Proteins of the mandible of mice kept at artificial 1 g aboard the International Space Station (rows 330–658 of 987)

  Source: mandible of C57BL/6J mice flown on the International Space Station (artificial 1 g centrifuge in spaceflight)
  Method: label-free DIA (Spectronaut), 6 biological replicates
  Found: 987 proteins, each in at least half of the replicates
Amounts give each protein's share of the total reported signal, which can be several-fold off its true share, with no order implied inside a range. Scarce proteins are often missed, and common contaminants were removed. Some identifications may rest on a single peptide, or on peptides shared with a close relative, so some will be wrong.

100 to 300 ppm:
gene	protein id	name
Acadm	P45952	Medium-chain specific acyl-CoA dehydrogenase, mitochondrial
Acp1	Q9D358	Low molecular weight phosphotyrosine protein phosphatase
Actr3	Q99JY9	Actin-related protein 3
Ahcy	P50247	Adenosylhomocysteinase
Akr1b1	P45376	Aldo-keto reductase family 1 member B1
Anxa7	Q07076	Annexin A7
Apoc1	P34928	Apolipoprotein C-I
Atp5me	Q06185	ATP synthase F(0) complex subunit e, mitochondrial
Ca3	P16015	Carbonic anhydrase 3
Capg	P24452	Macrophage-capping protein
Cct3	P80318	T-complex protein 1 subunit gamma
Cd109	Q8R422	CD109 antigen
Cd44	P15379	CD44 antigen
Ckb	Q04447	Creatine kinase B-type
Cox6b1	P56391	Cytochrome c oxidase subunit 6B1
Cp	Q61147	Ceruloplasmin
Cpz	Q8R4V4	Carboxypeptidase Z
Cspg4	Q8VHY0	Chondroitin sulfate proteoglycan 4
Cyb5a	P56395	Cytochrome b5
Ear1	P97426	Eosinophil cationic protein 1
Eef1g	Q9D8N0	Elongation factor 1-gamma
Elavl1	P70372	ELAV-like protein 1
Erp29	P57759	Endoplasmic reticulum resident protein 29
Fbl	P35550	rRNA 2'-O-methyltransferase fibrillarin
Fbn2	Q61555	Fibrillin-2
Fh	P97807	Fumarate hydratase, mitochondrial
Fkbp10	Q61576	Peptidyl-prolyl cis-trans isomerase FKBP10
Fth1	P09528	Ferritin heavy chain
Glrx	Q9QUH0	Glutaredoxin-1
Gsr	P47791	Glutathione reductase, mitochondrial
Gstm1	P10649	Glutathione S-transferase Mu 1
Gstp1	P19157	Glutathione S-transferase P 1
H1-4	P43274	Histone H1.4
H1-5	P43276	Histone H1.5
Hexb	P20060	Beta-hexosaminidase subunit beta
Hnrnpk	P61979	Heterogeneous nuclear ribonucleoprotein K
Igfals	P70389	Insulin-like growth factor-binding protein complex acid labile subunit
Iqgap1	Q9JKF1	Ras GTPase-activating-like protein IQGAP1
Mup2	P11589	Major urinary protein 2
Myh9	Q8VDD5	Myosin-9
Ndufs1	Q91VD9	NADH-ubiquinone oxidoreductase 75 kDa subunit, mitochondrial
Nrp2	O35375	Neuropilin-2
Nucb2	P81117	Nucleobindin-2
P03987	P03987	Ig gamma-3 chain C region
P4ha1	Q60715	Prolyl 4-hydroxylase subunit alpha-1
Pdgfrl	Q6PE55	Platelet-derived growth factor receptor-like protein
Pdia4	P08003	Protein disulfide-isomerase A4
Phb2	O35129	Prohibitin-2
Pon1	P52430	Serum paraoxonase/arylesterase 1
Ppic	P30412	Peptidyl-prolyl cis-trans isomerase C
Psma7	Q9Z2U0	Proteasome subunit alpha type-7
Ptges3	Q9R0Q7	Prostaglandin E synthase 3
Pzp	Q61838	Pregnancy zone protein
Rab7a	P51150	Ras-related protein Rab-7a
Rbmx	Q9WV02	RNA-binding motif protein, X chromosome
Rpl27a	P14115	Large ribosomal subunit protein uL15
Rplp0	P14869	Large ribosomal subunit protein uL10
Rps14	P62264	Small ribosomal subunit protein uS11
Rps16	P14131	Small ribosomal subunit protein uS9
Rps21	Q9CQR2	Small ribosomal subunit protein eS21
Sdhb	Q9CQA3	Succinate dehydrogenase [ubiquinone] iron-sulfur subunit, mitochondrial
Septin2	P42208	Septin-2
Septin9	Q80UG5	Septin-9
Serpinb1a	Q9D154	Leukocyte elastase inhibitor A
Serpine1	P22777	Plasminogen activator inhibitor 1
Set	Q9EQU5	Protein SET
Sfpq	Q8VIJ6	Splicing factor, proline- and glutamine-rich
Tpm2	P58774	Tropomyosin beta chain
Txndc17	Q9CQM5	Thioredoxin domain-containing protein 17
Vcan	Q62059	Versican core protein

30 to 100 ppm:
gene	accession	protein name
Abhd14b	Q8VCR7	Putative protein-lysine deacylase ABHD14B
Acaa2	Q8BWT1	3-ketoacyl-CoA thiolase, mitochondrial
Acadl	P51174	Long-chain specific acyl-CoA dehydrogenase, mitochondrial
Acadvl	P50544	Very long-chain specific acyl-CoA dehydrogenase, mitochondrial
Actbl2	Q8BFZ3	Beta-actin-like protein 2
Actn4	P57780	Alpha-actinin-4
Actr2	P61161	Actin-related protein 2
Ahsa1	Q8BK64	Activator of 90 kDa heat shock protein ATPase homolog 1
Akr1a1	Q9JII6	Aldo-keto reductase family 1 member A1
Aldh6a1	Q9EQ20	Methylmalonate-semialdehyde/malonate-semialdehyde dehydrogenase [acylating], mitochondrial
Aldh9a1	Q9JLJ2	4-trimethylaminobutyraldehyde dehydrogenase
Alpl	P09242	Alkaline phosphatase, tissue-nonspecific isozyme
Apoc3	P33622	Apolipoprotein C-III
Arpc3	Q9JM76	Actin-related protein 2/3 complex subunit 3
Arpc4	P59999	Actin-related protein 2/3 complex subunit 4
Arsb	P50429	Arylsulfatase B
Atic	Q9CWJ9	Bifunctional purine biosynthesis protein ATIC
Atp2a1	Q8R429	Sarcoplasmic/endoplasmic reticulum calcium ATPase 1
Atp5f1c	Q91VR2	ATP synthase F(1) complex subunit gamma, mitochondrial
Atp5pf	P97450	ATP synthase peripheral stalk subunit F6, mitochondrial
Atp6v1b2	P62814	V-type proton ATPase subunit B, brain isoform
B2m	P01887	Beta-2-microglobulin
Bmp3	Q8BHE5	Bone morphogenetic protein 3
C8g	Q8VCG4	Complement component C8 gamma chain
Capza2	P47754	F-actin-capping protein subunit alpha-2
Cbr1	P48758	Carbonyl reductase [NADPH] 1
Cbx3	P23198	Chromobox protein homolog 3
Cct2	P80314	T-complex protein 1 subunit beta
Cct5	P80316	T-complex protein 1 subunit epsilon
Cct6a	P80317	T-complex protein 1 subunit zeta
Cct7	P80313	T-complex protein 1 subunit eta
Cfi	Q61129	Complement factor I
Chchd2	Q9D1L0	Coiled-coil-helix-coiled-coil-helix domain-containing protein 2
Chchd3	Q9CRB9	MICOS complex subunit Mic19
Clic1	Q9Z1Q5	Chloride intracellular channel protein 1
Cltc	Q68FD5	Clathrin heavy chain 1
Cmpk1	Q9DBP5	UMP-CMP kinase
Coro1b	Q9WUM3	Coronin-1B
Coro1c	Q9WUM4	Coronin-1C
Cox4i1	P19783	Cytochrome c oxidase subunit 4 isoform 1, mitochondrial
Cox5b	P19536	Cytochrome c oxidase subunit 5B, mitochondrial
Cox7a2	P48771	Cytochrome c oxidase subunit 7A2, mitochondrial
Cpe	Q00493	Carboxypeptidase E
Cpox	P36552	Oxygen-dependent coproporphyrinogen-III oxidase, mitochondrial
Cpq	Q9WVJ3	Carboxypeptidase Q
Crkl	P47941	Crk-like protein
Cs	Q9CZU6	Citrate synthase, mitochondrial
Csrp1	P97315	Cysteine and glycine-rich protein 1
Cst3	P21460	Cystatin-C
Cstb	Q62426	Cystatin-B
Ctsa	P16675	Lysosomal protective protein
Ctse	P70269	Cathepsin E
Ctsl	P06797	Procathepsin L
Ctsz	Q9WUU7	Cathepsin Z
Cyc1	Q9D0M3	Cytochrome c1, heme protein, mitochondrial
Cycs	P62897	Cytochrome c, somatic
Dars1	Q922B2	Aspartate--tRNA ligase, cytoplasmic
Dctn2	Q99KJ8	Dynactin subunit 2
Ddost	O54734	Dolichyl-diphosphooligosaccharide--protein glycosyltransferase 48 kDa subunit
Des	P31001	Desmin
Dhx9	O70133	ATP-dependent RNA helicase A
Dpt	Q9QZZ6	Dermatopontin
Dynlrb1	P62627	Dynein light chain roadblock-type 1
Ear2	P97425	Eosinophil cationic protein 2
Echs1	Q8BH95	Enoyl-CoA hydratase, mitochondrial
Eif2s3x	Q9Z0N1	Eukaryotic translation initiation factor 2 subunit 3, X-linked
Emilin1	Q99K41	EMILIN-1
Epx	P49290	Eosinophil peroxidase
Etf1	Q8BWY3	Eukaryotic peptide chain release factor subunit 1
Ezr	P26040	Ezrin
F7	P70375	Coagulation factor VII
Fabp4	P04117	Fatty acid-binding protein, adipocyte
Fabp5	Q05816	Fatty acid-binding protein 5
Fkbp1a	P26883	Peptidyl-prolyl cis-trans isomerase FKBP1A
Fkbp2	P45878	Peptidyl-prolyl cis-trans isomerase FKBP2
Fkbp4	P30416	Peptidyl-prolyl cis-trans isomerase FKBP4
Fkbp9	Q9Z247	Peptidyl-prolyl cis-trans isomerase FKBP9
Flnc	Q8VHX6	Filamin-C
Fubp1	Q91WJ8	Far upstream element-binding protein 1
Fus	P56959	RNA-binding protein FUS
Gaa	P70699	Lysosomal alpha-glucosidase
Galk1	Q9R0N0	Galactokinase
Gdi1	P50396	Rab GDP dissociation inhibitor alpha
Glo1	Q9CPU0	Lactoylglutathione lyase
Glod4	Q9CPV4	Glyoxalase domain-containing protein 4
Gmfb	Q9CQI3	Glia maturation factor beta
Got1	P05201	Aspartate aminotransferase, cytoplasmic
Gpd2	Q64521	Glycerol-3-phosphate dehydrogenase, mitochondrial
Gpx4	O70325	Phospholipid hydroperoxide glutathione peroxidase GPX4
Grb2	Q60631	Growth factor receptor-bound protein 2
Gsto1	O09131	Glutathione S-transferase omega-1
H2-Q10	P01898	H-2 class I histocompatibility antigen, Q10 alpha chain
Hars1	Q61035	Histidine--tRNA ligase, cytoplasmic
Hnrnpab	Q99020	Heterogeneous nuclear ribonucleoprotein A/B
Hnrnpd	Q60668	Heterogeneous nuclear ribonucleoprotein D0
Hnrnpf	Q9Z2X1	Heterogeneous nuclear ribonucleoprotein F
Hnrnpl	Q8R081	Heterogeneous nuclear ribonucleoprotein L
Hnrnpm	Q9D0E1	Heterogeneous nuclear ribonucleoprotein M
Hnrnpu	Q8VEK3	Heterogeneous nuclear ribonucleoprotein U
Hsd17b4	P51660	Peroxisomal multifunctional enzyme type 2
Hspa4	Q61316	Heat shock 70 kDa protein 4
Idh2	P54071	Isocitrate dehydrogenase [NADP], mitochondrial
Ifi30	Q9ESY9	Gamma-interferon-inducible lysosomal thiol reductase
Igfbp3	P47878	Insulin-like growth factor-binding protein 3
Igsf8	Q8R366	Immunoglobulin superfamily member 8
Immt	Q8CAQ8	MICOS complex subunit Mic60
Impa1	O55023	Inositol monophosphatase 1
Itgav	P43406	Integrin alpha-V
Kctd12	Q6WVG3	BTB/POZ domain-containing protein KCTD12
Khsrp	Q3U0V1	Far upstream element-binding protein 2
Lasp1	Q61792	LIM and SH3 domain protein 1
Lbp	Q61805	Lipopolysaccharide-binding protein
Lcn2	P11672	Neutrophil gelatinase-associated lipocalin
Lect2	O88803	Leukocyte cell-derived chemotaxin-2
Lgals3bp	Q07797	Galectin-3-binding protein
Loxl4	Q924C6	Lysyl oxidase homolog 4
Lsm3	P62311	U6 snRNA-associated Sm-like protein LSm3
Lsm7	Q9CQQ8	U6 snRNA-associated Sm-like protein LSm7
Lta4h	P24527	Leukotriene A-4 hydrolase
Lxn	P70202	Latexin
Mapre1	Q61166	Microtubule-associated protein RP/EB family member 1
Masp2	Q91WP0	Mannan-binding lectin serine protease 2
Mbl2	P41317	Mannose-binding protein C
Mia3	Q8BI84	Transport and Golgi organization protein 1 homolog
Mmp8	O70138	Neutrophil collagenase
Mstn	O08689	Growth/differentiation factor 8
Mydgf	Q9CPT4	Myeloid-derived growth factor
Myom1	Q62234	Myomesin-1
Naga	Q9QWR8	Alpha-N-acetylgalactosaminidase
Napa	Q9DB05	Alpha-soluble NSF attachment protein
Ncam1	P13595	Neural cell adhesion molecule 1
Ndrg1	Q62433	Protein NDRG1
Ndufa10	Q99LC3	NADH dehydrogenase [ubiquinone] 1 alpha subcomplex subunit 10, mitochondrial
Ndufa6	Q9CQZ5	NADH dehydrogenase [ubiquinone] 1 alpha subcomplex subunit 6
Ndufa8	Q9DCJ5	NADH dehydrogenase [ubiquinone] 1 alpha subcomplex subunit 8
Ndufb10	Q9DCS9	NADH dehydrogenase [ubiquinone] 1 beta subcomplex subunit 10
Ndufb3	Q9CQZ6	NADH dehydrogenase [ubiquinone] 1 beta subcomplex subunit 3
Ndufs4	Q9CXZ1	NADH dehydrogenase [ubiquinone] iron-sulfur protein 4, mitochondrial
Nsfl1c	Q9CZ44	NSFL1 cofactor p47
Nudt21	Q9CQF3	Cleavage and polyadenylation specificity factor subunit 5
Pa2g4	P50580	Proliferation-associated protein 2G4
Pacsin2	Q9WVE8	Protein kinase C and casein kinase substrate in neurons protein 2
Pcbd2	Q9CZL5	Pterin-4-alpha-carbinolamine dehydratase 2
Pcna	P17918	Proliferating cell nuclear antigen
Pdlim7	Q3TJD7	PDZ and LIM domain protein 7
Pgam2	O70250	Phosphoglycerate mutase 2
Pgd	Q9DCD0	6-phosphogluconate dehydrogenase, decarboxylating
Pgls	Q9CQ60	6-phosphogluconolactonase
Pgp	Q8CHP8	Glycerol-3-phosphate phosphatase
Phospho1	Q8R2H9	Phosphoethanolamine/phosphocholine phosphatase
Plcd1	Q8R3B1	1-phosphatidylinositol 4,5-bisphosphate phosphodiesterase delta-1
Plod2	Q9R0B9	Procollagen-lysine,2-oxoglutarate 5-dioxygenase 2
Pls3	Q99K51	Plastin-3
Pnp	P23492	Purine nucleoside phosphorylase
Ppp1ca	P62137	Serine/threonine-protein phosphatase PP1-alpha catalytic subunit
Prdm16	A2A935	Histone-lysine N-methyltransferase PRDM16
Prdx3	P20108	Thioredoxin-dependent peroxide reductase, mitochondrial
Prpf19	Q99KP6	Pre-mRNA-processing factor 19
Psma1	Q9R1P4	Proteasome subunit alpha type-1
Psma2	P49722	Proteasome subunit alpha type-2
Psma5	Q9Z2U1	Proteasome subunit alpha type-5
Psmb1	O09061	Proteasome subunit beta type-1
Psmb4	P99026	Proteasome subunit beta type-4
Psmb6	Q60692	Proteasome subunit beta type-6
Psmb8	P28063	Proteasome subunit beta type-8
Psmc2	P46471	26S proteasome regulatory subunit 7
Psmd4	O35226	26S proteasome non-ATPase regulatory subunit 4
Psme1	P97371	Proteasome activator complex subunit 1
Pura	P42669	Transcriptional activator protein Pur-alpha
Pygm	Q9WUB3	Glycogen phosphorylase, muscle form
Rab2a	P53994	Ras-related protein Rab-2A
Rad23b	P54728	UV excision repair protein RAD23 homolog B
Rap1b	Q99JI6	Ras-related protein Rap-1b
Rbm3	O89086	RNA-binding protein 3
Rbp4	Q00724	Retinol-binding protein 4
Rcc2	Q8BK67	Protein RCC2
Rcn1	Q05186	Reticulocalbin-1
Retn	Q99P87	Resistin
Rhoc	Q62159	Rho-related GTP-binding protein RhoC
Rpl23	P62830	Large ribosomal subunit protein uL14
Rpl23a	P62751	Large ribosomal subunit protein uL23
Rpl24	Q8BP67	Large ribosomal subunit protein eL24
Rpl30	P62889	Large ribosomal subunit protein eL30
Rpl9	P51410	Large ribosomal subunit protein uL6
Rpn1	Q91YQ5	Dolichyl-diphosphooligosaccharide--protein glycosyltransferase subunit 1
Rps13	P62301	Small ribosomal subunit protein uS15
Rps18	P62270	Small ribosomal subunit protein uS13
Rps20	P60867	Small ribosomal subunit protein uS10
Rps25	P62852	Small ribosomal subunit protein eS25
Rps28	P62858	Small ribosomal subunit protein eS28
Rps3a	P97351	Small ribosomal subunit protein eS1
Rps4x	P62702	Small ribosomal subunit protein eS4
Rsu1	Q01730	Ras suppressor protein 1
Ruvbl1	P60122	RuvB-like 1
Ruvbl2	Q9WTM5	RuvB-like 2
S100a10	P08207	Protein S100-A10
Scp2	P32020	Sterol carrier protein 2
Sdha	Q8K2B3	Succinate dehydrogenase [ubiquinone] flavoprotein subunit, mitochondrial
Sec31a	Q3UPL0	Protein transport protein Sec31A
Sema3d	Q8BH34	Semaphorin-3D
Septin11	Q8C1B7	Septin-11
Serpina10	Q8R121	Protein Z-dependent protease inhibitor
Serpina3n	Q91WP6	Serine protease inhibitor A3N
Serpinb6	Q60854	Serpin B6
Sh3bgrl	Q9JJU8	Adapter Sh3bgrl
Slit3	Q9WVB4	Slit homolog 3 protein
Snrpd1	P62315	Small nuclear ribonucleoprotein Sm D1
Snx3	O70492	Sorting nexin-3
Sost	Q99P68	Sclerostin
Spp1	P10923	Osteopontin
Sri	Q6P069	Sorcin
Srm	Q64674	Spermidine synthase
Srsf2	Q62093	Serine/arginine-rich splicing factor 2
Stip1	Q60864	Stress-induced-phosphoprotein 1
Tagln	P37804	Transgelin
Tardbp	Q921F2	TAR DNA-binding protein 43
Tfpi2	O35536	Tissue factor pathway inhibitor 2
Tgfbi	P82198	Transforming growth factor-beta-induced protein ig-h3
Timm13	P62075	Mitochondrial import inner membrane translocase subunit Tim13
Tmsb4x	P20065	Thymosin beta-4
Tnnt3	Q9QZ47	Troponin T, fast skeletal muscle
Tpd52l2	Q9CYZ2	Tumor protein D54
Tpm3	P21107	Tropomyosin alpha-3 chain
Trim28	Q62318	Transcription intermediary factor 1-beta
Tuba4a	P68368	Tubulin alpha-4A chain
Tubb4a	Q9D6F9	Tubulin beta-4A chain
Txn	P10639	Thioredoxin
Txndc5	Q91W90	Thioredoxin domain-containing protein 5
U2af2	P26369	Splicing factor U2AF 65 kDa subunit
Uba1	Q02053	Ubiquitin-like modifier-activating enzyme 1
Uqcrb	Q9D855	Cytochrome b-c1 complex subunit 7
Uqcrq	Q9CQ69	Cytochrome b-c1 complex subunit 8
Usp14	Q9JMA1	Ubiquitin carboxyl-terminal hydrolase 14
Vapb	Q9QY76	Vesicle-associated membrane protein-associated protein B
Vasp	P70460	Vasodilator-stimulated phosphoprotein
Vat1	Q62465	Synaptic vesicle membrane protein VAT-1 homolog
Vdac3	Q60931	Non-selective voltage-gated ion channel VDAC3
Ywhag	P61982	14-3-3 protein gamma

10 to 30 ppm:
symbol	accession	protein
Ak2	Q9WTP6	Adenylate kinase 2, mitochondrial
Alyref	O08583	THO complex subunit 4
Ctsc	P97821	Dipeptidyl peptidase 1
Ctsf	Q9R013	Cathepsin F
Dlat	Q8BMF4	Dihydrolipoyllysine-residue acetyltransferase component of pyruvate dehydrogenase complex, mitochondrial
Ecm1	Q61508	Extracellular matrix protein 1
Efemp2	Q9WVJ9	EGF-containing fibulin-like extracellular matrix protein 2
Fermt3	Q8K1B8	Fermitin family homolog 3
Frzb	P97401	Secreted frizzled-related protein 3
Hamp2	Q80T19	Hepcidin-2
Igfbp4	P47879	Insulin-like growth factor-binding protein 4
Itgb2	P11835	Integrin beta-2
Mcm7	Q61881	DNA replication licensing factor MCM7
Mpp1	P70290	55 kDa erythrocyte membrane protein
Prtn3	Q61096	Myeloblastin
Psmg2	Q9EST4	Proteasome assembly chaperone 2
Rps8	P62242	Small ribosomal subunit protein eS8
Rrbp1	Q99PL5	Ribosome-binding protein 1
Snu13	Q9D0T1	NHP2-like protein 1
Tmpo	Q61029	Lamina-associated polypeptide 2, isoforms beta/delta/epsilon/gamma
Twf1	Q91YR1	Twinfilin-1